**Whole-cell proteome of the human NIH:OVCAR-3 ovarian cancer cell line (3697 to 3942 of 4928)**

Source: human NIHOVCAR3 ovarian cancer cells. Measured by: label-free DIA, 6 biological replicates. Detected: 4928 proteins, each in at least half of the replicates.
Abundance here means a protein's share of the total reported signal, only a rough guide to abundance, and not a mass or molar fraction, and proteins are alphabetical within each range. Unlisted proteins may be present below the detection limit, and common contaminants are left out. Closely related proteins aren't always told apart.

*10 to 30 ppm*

* ABCB6
* ABI2
* ABRACL
* ABT1
* ACSS3
* AFF4
* ALAD
* ALDH1L2
* ALDH3B1
* ALDH4A1
* ALG3
* ARB2A
* ARHGDIB
* ARMCX1
* ARVCF
* ASDURF
* ATG4B
* ATG5
* ATP6V0A2
* BCAR1
* BMP2K
* BRCC3
* BRI3BP
* C1orf122
* C2CD5
* C6orf132
* CAPN5
* CASK
* CBL
* CCDC14
* CCND1
* CD74
* CDC42EP1
* CDH3
* CEP131
* CERT1
* CHD8
* CHD9/CHD7
* CHMP2A
* CIT
* CNOT7
* COX6C
* CP
* CRLF3
* CRTC2
* CTDSPL2
* CUL4A
* CUX1
* CWC27
* DCAF1
* DCAF16
* DCTPP1
* DDX10
* DDX31
* DDX51
* DHTKD1
* DHX38
* DNAJC16
* DYRK1B
* ECD
* ECI2
* EHMT1
* EIF4E2
* EPS8
* ERI3
* ESF1
* EXOSC10
* EXOSC3
* EXOSC6
* FAM117B
* FANCI
* FBXO17
* FCF1
* FMNL2
* FUCA2
* FYCO1
* GADD45GIP1
* GALE
* GAN
* GATC
* GDAP1
* GFM2
* GGA3
* GOLM1
* GPC4
* GPKOW
* GTF2E1
* GTF2H2/GTF2H2C
* HAUS5
* HDHD5
* HMCES
* HOXB6
* HPF1
* HSF1
* IFI35
* IFRD1
* IFT27
* IKBIP
* IL1RAP
* IRF2BP1
* KDM5C
* KIF20A
* KRBA1
* LANCL2
* LARP7
* LDLR
* LRP1
* LSM14B
* LTN1
* LUC7L
* LYN
* MALT1
* MAP1B
* MAP2K3
* MCM3AP
* MED20
* MEIS1
* METTL2B/METTL2A
* MGAT1
* MIA3
* MIEF1
* MINPP1
* MMAB
* MORF4L1
* MRPL14
* MRPL33
* MRPL57
* MRPS33
* MRPS35
* MRPS5
* MRRF
* MSTO1
* MTMR1
* MXRA7
* MYH11
* NADK2
* NADSYN1
* NAGA
* NCK2
* NCOR2
* NECTIN2
* NFKB1
* NT5C3A
* NUB1
* NUDT12
* OGFOD1
* OVCA2
* PALM
* PCDH7
* PDP1
* PHF14
* PIR
* PKN1
* PLPP2
* PPIL2
* PPM1F
* PPP2R5C
* PRCC
* PRMT6
* PRR36
* PRXL2A
* PSMG3
* PTPN12
* PTPRG
* RAB11FIP1
* RAB11FIP4
* RAD18
* RANBP10
* RAP2B
* RB1
* RBBP6
* RDH10
* REPS1
* RETSAT
* REXO4
* RGS20
* RIPK1
* RNASEH2A
* RNASEH2B
* RNF31
* RNF40
* RPIA
* RPS15
* RSU1
* S100A6
* SCFD1
* SDC4
* SDF2
* SEC24D
* SFN
* SFXN2
* SH3KBP1
* SIL1
* SIPA1L3
* SIRT2
* SLC25A19
* SLC4A2
* SMPDL3B
* SNRPC
* SPIN1
* SRSF4
* STIM1
* STON2
* STX16
* SURF1
* TAF9
* TBC1D17
* TBC1D2
* TDP1
* TDP2
* TGS1
* THUMPD1
* TIMM21
* TLE3
* TMED3
* TMEM147
* TMEM165
* TMEM214
* TMEM223
* TMEM230
* TMLHE
* TMOD1
* TMUB1
* TRAF2
* TRIM32
* TRIM33
* TSC22D4
* TUBGCP2
* TYMS
* UBE2A
* UBIAD1
* UBQLN2
* UPF2
* UPK3BL1/UPK3BL2
* UQCC2
* UTP11
* UXT
* VAMP3
* VPS11
* WASHC5
* WTAP
* YIPF5
* ZC3H7A
* ZCCHC3
* ZFAND6
* ZWILCH